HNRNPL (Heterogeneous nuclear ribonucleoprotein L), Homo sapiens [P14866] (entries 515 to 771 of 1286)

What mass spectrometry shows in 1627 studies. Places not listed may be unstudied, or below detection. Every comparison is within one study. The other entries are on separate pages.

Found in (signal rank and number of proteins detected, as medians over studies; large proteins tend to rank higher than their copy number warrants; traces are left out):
- honeycomb cyst airway — rank 300 of 3500 (1 study)
- cartilage chondrocytes — rank 280 of 3100 (1 study)
- BT-474 cells — rank 390 of 5800 (4 studies, 160 to 730)
- MDA-MB-415 cells — rank 320 of 4000 (1 study)
- BeWo b30 cells — rank 320 of 4000 (1 study)
- U-87 MG cells — rank 360 of 5200 (4 studies, 240 to 1700)
- monocyte-derived dendritic cells — rank 230 of 2100 (1 study)
- induced hepatocytes — rank 390 of 5900 (1 study)
- HLE-B3 cells — rank 350 of 4600 (1 study)
- glioblastoma — rank 300 of 3400 (8 studies, middle half 210 to 570)
- iPSC-derived cardioids — rank 350 of 4600 (1 study)
- internal thoracic artery endothelial cells — rank 280 of 3000 (1 study)
- liver endothelial cells — rank 470 of 8400 (1 study)
- transplanted colon organoids — rank 350 of 4700 (1 study)
- urinary bladder — rank 290 of 3100 (2 studies, 67 to 510)
- meibomian gland carcinoma cells — rank 320 of 3800 (1 study)
- Huh1 cells — rank 400 of 5900 (2 studies, 360 to 440)
- endothelial colony forming cells — rank 480 of 8300 (1 study)
- TIG-3 cells — rank 430 of 6700 (1 study)
- AGS cells — rank 380 of 5300 (3 studies, 330 to 380)
- neutrophils — rank 290 of 3100 (4 studies, 260 to 450)
- low-grade serous ovarian cancer cells — rank 310 of 3400 (1 study)
- adrenal medulla — rank 260 of 2400 (1 study)
- SQ20B cells — rank 300 of 3200 (1 study)
- testis — rank 330 of 3900 (2 studies, 210 to 450)
- UMRC-2 cells — rank 260 of 2400 (1 study)
- RMG-1 cells — rank 270 of 2500 (1 study)
- embryo — rank 180 of 1200 (1 study)
- B-ALL cells — rank 230 of 1800 (1 study)
- VM-Cub-1 cells — rank 260 of 2400 (1 study)
- HFF-1 cells (Homo sapiens with Monkeypox virus) — rank 300 of 3000 (1 study)
- cardiac endothelial cells — rank 500 of 8400 (1 study)
- endometrium — rank 340 of 4000 (1 study)
- microglia — rank 460 of 7200 (1 study)
- myoblasts — rank 280 of 2700 (2 studies, 140 to 420)
- RT-112 cells — rank 280 of 2600 (2 studies, 270 to 280)
- lung — rank 300 of 3100 (11 studies, middle half 270 to 560)
- cardiac microtissue — rank 320 of 3300 (1 study)
- skin mast cells — rank 300 of 2900 (1 study)
- intracellular in epithelial cells (Pseudomonas aeruginosa with Homo sapiens) — rank 360 of 4200 (1 study)
- JHOC-5 cells — rank 460 of 6900 (2 studies, 320 to 600)
- valve interstitial cells — rank 480 of 7600 (1 study)
- colorectal adenoma — rank 400 of 5200 (2 studies, 350 to 450)
- adrenal gland — rank 440 of 6300 (3 studies, 370 to 650)
- coronary artery endothelial cells — rank 350 of 3900 (4 studies, 260 to 500)
- testicular peritubular cells — rank 280 of 2600 (2 studies, 210 to 360)
- MRC-5 cells (Homo sapiens with Simian adenovirus Y25 with Severe acute respiratory syndrome coronavirus 2) — rank 430 of 5900 (1 study)
- keratinocytes — rank 360 of 4100 (6 studies, 180 to 490)
- JSQ-3 cells — rank 320 of 3300 (1 study)
- H1792 cells — rank 310 of 2900 (1 study)
- prostate — rank 290 of 2500 (5 studies, 170 to 620)
- small airway — rank 290 of 2600 (1 study)
- air-liquid interface bronchial epithelial cultures (Homo sapiens with Rhinovirus C) — rank 250 of 1900 (1 study)
- articular chondrocytes — rank 360 of 4000 (2 studies, 320 to 400)
- DU145 cells — rank 450 of 6200 (2 studies, 390 to 520)
- blood outgrowth endothelial cells — rank 530 of 8300 (1 study)
- DAOY cells — rank 450 of 5900 (2 studies, 310 to 580)
- SK-BR-3 cells — rank 430 of 5600 (3 studies, 360 to 590)
- pancreatic islets — rank 400 of 4700 (3 studies, 280 to 440)
- K029A cells — rank 480 of 6600 (1 study)
- differentiated neurons — rank 330 of 3200 (1 study)
- BEAS-2B cells — rank 300 of 2500 (3 studies, 68 to 300)
- IMR-90 cells — rank 510 of 7500 (1 study)
- high-grade glioma — rank 350 of 3500 (2 studies, 250 to 440)
- MRC-5 cells — rank 350 of 3500 (3 studies, 170 to 540)
- T24 cells — rank 330 of 3000 (3 studies, 130 to 430)
- BT-20 cells — rank 460 of 6000 (2 studies, 460 to 470)
- kidney tubulointerstitium — rank 490 of 6800 (1 study)
- HBLAK cells — rank 290 of 2400 (1 study)
- prostate cancer cells — rank 400 of 4500 (4 studies, 87 to 720)
- HEK293T cells (Homo sapiens with Human immunodeficiency virus 2) — rank 170 of 820 (1 study)
- skin organoid epidermis — rank 510 of 7100 (1 study)
- C-33 A cells — rank 220 of 1400 (1 study)
- bile duct — rank 320 of 2800 (2 studies, 290 to 350)
- RERF-LC-KJ cells — rank 350 of 3300 (1 study)
- T47D cells — rank 400 of 4300 (8 studies, middle half 290 to 500)
- RPE1 cells — rank 330 of 3000 (6 studies, 220 to 520)
- decidua — rank 260 of 1900 (1 study)
- LNCaP AI cells — rank 500 of 6700 (1 study)
- EGI-1 cells — rank 470 of 5800 (1 study)
- interventricular septum — rank 450 of 5400 (1 study)
- IGROV1 cells — rank 440 of 5200 (1 study)
- skin fibroblasts — rank 390 of 3900 (10 studies, middle half 290 to 770)
- melanoma tumor — rank 320 of 2700 (1 study)
- stem cell-derived cardiomyocyte aggregates — rank 390 of 4000 (1 study)
- triple-negative breast cancer cells — rank 300 of 2300 (1 study)
- intermediate monocytes — rank 410 of 4100 (1 study)
- iPSC-derived microglia — rank 440 of 4800 (4 studies, 300 to 850)
- pancreatic β-like cell spheroids — rank 310 of 2400 (1 study)
- lymph node — rank 290 of 2000 (1 study)
- aortic endothelial cells — rank 500 of 6100 (2 studies, 440 to 560)
- KM12SM cells — rank 520 of 6700 (1 study)
- aortic smooth muscle cells — rank 470 of 5300 (1 study)
- limbal epithelial stem cells — rank 410 of 4100 (1 study)
- bone marrow mesenchymal progenitor cells — rank 380 of 3500 (1 study)
- MNT-1 cells — rank 500 of 5800 (2 studies, 330 to 660)
- MDA-MB-231-LM2 cells — rank 490 of 5600 (1 study)
- SW1710 cells — rank 330 of 2500 (1 study)
- SaOS-2 cells — rank 550 of 7000 (1 study)
- white blood cells — rank 300 of 2100 (2 studies, 250 to 360)
- Caki-1 cells — rank 310 of 2200 (3 studies, 99 to 740)
- PC-3 cells — rank 510 of 5800 (10 studies, middle half 310 to 640)
- tonsil — rank 400 of 3600 (2 studies, 290 to 510)
- chorionic villi — rank 230 of 1100 (2 studies, 210 to 240)
- dental pulp stem cells — rank 440 of 4400 (1 study)
- Purkinje cells — rank 390 of 3400 (1 study)
- KM12C cells — rank 550 of 6800 (1 study)
- brain microvascular endothelial cells — rank 470 of 4900 (5 studies, 370 to 530)
- blastocyst — rank 520 of 5800 (1 study)
- anterior lens capsule — rank 500 of 5500 (1 study)
- gastric tumor tissue immune cells — rank 280 of 1600 (1 study)
- distal colon — rank 270 of 1600 (1 study)
- epidermal keratinocytes — rank 380 of 2900 (3 studies, 180 to 410)
- exocrine pancreas parenchyma — rank 340 of 2500 (1 study)
- liver metastasis — rank 580 of 7000 (1 study)
- pancreatic ductal adenocarcinoma cells — rank 260 of 1400 (1 study)
- lymphoma cell lines — rank 670 of 9100 (1 study)
- cancer-associated fibroblasts — rank 570 of 6700 (2 studies, 480 to 660)
- C3A cells — rank 410 of 3400 (1 study)
- SiHa cells — rank 270 of 1400 (1 study)
- CHP-212 cells — rank 310 of 1900 (1 study)
- alveolar type 2 epithelial cells — rank 360 of 2600 (1 study)
- tumor-associated macrophages — rank 490 of 4700 (2 studies, 320 to 650)
- iPSC-derived midbrain dopaminergic neurons — rank 590 of 6800 (2 studies, 360 to 820)
- adipose tissue mast cells — rank 390 of 3000 (1 study)
- colon — rank 470 of 4300 (9 studies, middle half 400 to 480)
- ascending colon — rank 340 of 2300 (1 study)
- nasal mucosa — rank 360 of 2400 (2 studies, 310 to 400)
- OE19 cells — rank 410 of 3200 (1 study)
- bladder cancer cell lines — rank 510 of 4900 (1 study)
- proximal colon — rank 290 of 1600 (1 study)
- HCC1937 cells — rank 460 of 4100 (1 study)
- WI-38 cells — rank 370 of 2500 (1 study)
- blood neutrophils — rank 430 of 3500 (10 studies, middle half 350 to 490)
- LN-18 cells — rank 350 of 2300 (1 study)
- myoblasts (Homo sapiens with Zika virus) — rank 420 of 3300 (1 study)
- exocrine pancreas — rank 560 of 5800 (2 studies, 540 to 580)
- lung adenocarcinoma cells — rank 560 of 5600 (3 studies, 430 to 760)
- melanoma — rank 640 of 7300 (3 studies, 400 to 1000)
- monocyte-derived macrophages — rank 470 of 3900 (10 studies, middle half 390 to 600)
- oral squamous cell carcinoma — rank 510 of 4600 (1 study)
- mesenchymal stem cells — rank 520 of 4800 (4 studies, 210 to 630)
- vertebra bone marrow — rank 560 of 5400 (1 study)
- intestinal organoid monolayers (Homo sapiens with microbial community) — rank 600 of 6300 (1 study)
- 143B cells — rank 510 of 4500 (1 study)
- NIH:OVCAR-3 cells — rank 530 of 4900 (1 study)
- choroid plexus organoids — rank 600 of 6300 (1 study)
- menstrual blood-derived mesenchymal stem cells — rank 270 of 1300 (1 study)
- vertebra — rank 580 of 5700 (1 study)
- thyroid gland — rank 480 of 4000 (3 studies, 310 to 490)
- VL-17A cells — rank 600 of 6100 (1 study)
- SNU-387 cells — rank 610 of 6300 (2 studies, 470 to 750)
- cerebellum — rank 470 of 3700 (5 studies, 200 to 1300)
- pancreas — rank 460 of 3600 (6 studies, 220 to 750)
- pelvis — rank 570 of 5400 (1 study)
- premotor cortex — rank 470 of 3700 (1 study)
- 3D intestinal model (Homo sapiens with Entamoeba histolytica) — rank 280 of 1200 (1 study)
- ovary — rank 470 of 3600 (2 studies, 320 to 620)
- maternal-fetal contact region — rank 270 of 1200 (1 study)
- epidermis of skin equivalent — rank 480 of 3700 (1 study)
- HCA2 fibroblasts — rank 350 of 2000 (1 study)
- terminal ileum — rank 310 of 1500 (1 study)
- oral squamous cell carcinoma tissue — rank 330 of 1700 (1 study)
- bone marrow mesenchymal stromal cells — rank 550 of 4800 (2 studies, 520 to 590)
- 786-O cells — rank 350 of 1900 (2 studies, 150 to 540)
- epithelium overlying fibroblastic foci — rank 400 of 2500 (1 study)
- cytotrophoblast progenitor cells — rank 430 of 2900 (1 study)
- frontal cortex — rank 490 of 3700 (5 studies, 420 to 1500)
- coronary artery smooth muscle cells — rank 500 of 3800 (1 study)
- cardiac fibroblasts — rank 460 of 3200 (2 studies, 270 to 640)
- bone marrow mesenchymal stem cells — rank 600 of 5500 (2 studies, 590 to 610)
- dental pulp — rank 240 of 870 (1 study)
- endothelial cells — rank 420 of 2700 (2 studies, 340 to 500)
- HCT-15 cells — rank 630 of 5900 (2 studies, 360 to 890)
- osteoblasts — rank 690 of 7100 (1 study)
- 3D bone model — rank 480 of 3300 (1 study)
- stem cell-derived cerebral organoids — rank 610 of 5600 (1 study)
- endometrial organoids — rank 270 of 1100 (1 study)
- meningioma — rank 270 of 1100 (3 studies, 250 to 840)
- brown adipocytes — rank 460 of 3100 (1 study)
- thrombus — rank 400 of 2300 (1 study)
- esophageal epithelium — rank 420 of 2500 (1 study)
- ReN-derived astrocytes — rank 410 of 2300 (1 study)
- glomerulus — rank 370 of 1800 (5 studies, 250 to 1500)
- ileum — rank 510 of 3500 (1 study)
- skull bone marrow — rank 570 of 4300 (1 study)
- jejunal enterocytes — rank 680 of 6200 (1 study)
- skin — rank 470 of 2900 (13 studies, middle half 380 to 730)
- motor cortex — rank 480 of 3000 (1 study)
- placenta — rank 350 of 1600 (3 studies, 170 to 470)
- KM12L4a cells — rank 670 of 5600 (1 study)
- ES-2 cells — rank 620 of 4800 (1 study)
- myotubes — rank 450 of 2500 (3 studies, 120 to 460)
- kidney — rank 500 of 3100 (8 studies, middle half 420 to 790)
- OVSAHO cells — rank 640 of 5000 (1 study)
- skeletal muscle myotubes — rank 540 of 3400 (2 studies, 480 to 580)
- dermal fibroblasts — rank 680 of 5300 (10 studies, middle half 430 to 920)
- synovial fibroblasts — rank 590 of 4100 (2 studies, 550 to 640)
- dorsolateral prefrontal cortex — rank 500 of 2800 (1 study)
- BJ fibroblasts — rank 460 of 2500 (1 study)
- upper respiratory tract swabs (Homo sapiens with Severe acute respiratory syndrome coronavirus 2) — rank 330 of 1200 (1 study)
- KURAMOCHI cells — rank 680 of 5100 (1 study)
- neural retina — rank 270 of 810 (1 study)
- cerebellar cortex — rank 370 of 1500 (1 study)
- rectal cancer — rank 600 of 4000 (1 study)
- olfactory mucosa — rank 550 of 3300 (1 study)
- Huh-7 Lunet cells — rank 500 of 2700 (1 study)
- cerebral cortex — rank 660 of 4600 (6 studies, 470 to 1400)
- jejunal enteroids — rank 800 of 6700 (1 study)
- bone marrow stromal stem cells — rank 600 of 3700 (1 study)
- teratoma — rank 580 of 3400 (1 study)
- SU-DIPGXIII cells — rank 510 of 2600 (1 study)
- RC-K8 cells — rank 880 of 7800 (1 study)
- esophagus — rank 530 of 2800 (6 studies, 410 to 1200)
- lung airway cells — rank 390 of 1500 (1 study)
- SCC61 cells — rank 580 of 3300 (1 study)
- thyroid — rank 440 of 1900 (3 studies, 340 to 620)
- epidermis — rank 440 of 1900 (3 studies, 230 to 470)
- placenta barrier model — rank 850 of 7000 (1 study)
- patient-derived tumoroids — rank 820 of 6600 (1 study)
- breast — rank 490 of 2300 (6 studies, 190 to 710)
- uterine fluid — rank 510 of 2400 (1 study)
- HEK293A cells — rank 680 of 4400 (1 study)
- Tig120 fibroblasts — rank 620 of 3500 (1 study)
- cultured adipocytes — rank 810 of 6000 (1 study)
- thoracic aorta — rank 870 of 6800 (1 study)
- H4 neuroglioma cells — rank 620 of 3500 (1 study)
- kidney tubules — rank 750 of 5000 (1 study)
- synovial membrane — rank 900 of 7000 (1 study)
- subcutaneous adipose tissue — rank 600 of 3100 (4 studies, 230 to 1100)
- 3D intestinal model — rank 360 of 1100 (1 study)
- urine — rank 530 of 2300 (2 studies, 180 to 880)
- MSTO-211H spheroids — rank 210 of 360 (1 study)
- NCM460 cells — rank 400 of 1300 (1 study)
- brain — rank 740 of 4500 (4 studies, 260 to 1100)
- LX-2 cells — rank 940 of 7300 (2 studies, 750 to 1100)
- monocyte-derived mature dendritic cells — rank 690 of 3900 (1 study)
- sonicate fluid — rank 580 of 2700 (1 study)
- H292 cells — rank 460 of 1700 (1 study)
- hepatocyte spheroids — rank 630 of 3200 (3 studies, 600 to 810)
- right atrium — rank 820 of 5200 (2 studies, 800 to 830)
- differentiated neural progenitor cells — rank 870 of 5900 (1 study)
- articular cartilage — rank 710 of 3800 (2 studies, 360 to 1100)
- dermal interstitial fluid — rank 410 of 1300 (1 study)
- pancreatic stroma — rank 510 of 2000 (1 study)
- iPSC-derived macrophages — rank 780 of 4500 (4 studies, 350 to 990)
- OMM2.3 cells — rank 670 of 3300 (1 study)
- liver — rank 800 of 4700 (21 studies, middle half 620 to 940)
- kidney cortex — rank 660 of 3100 (3 studies, 610 to 720)
- CaOV3 cells — rank 840 of 5000 (1 study)
- colon goblet cells — rank 980 of 6800 (1 study)
- left atrium — rank 870 of 5300 (1 study)
- hepatic progenitor cells — rank 700 of 3400 (1 study)
- muscle-tendon tissue — rank 660 of 3000 (1 study)
- glomeruli — rank 480 of 1600 (3 studies, 250 to 620)
- femoral artery — rank 730 of 3600 (1 study)
- sensorimotor cortex — rank 690 of 3200 (1 study)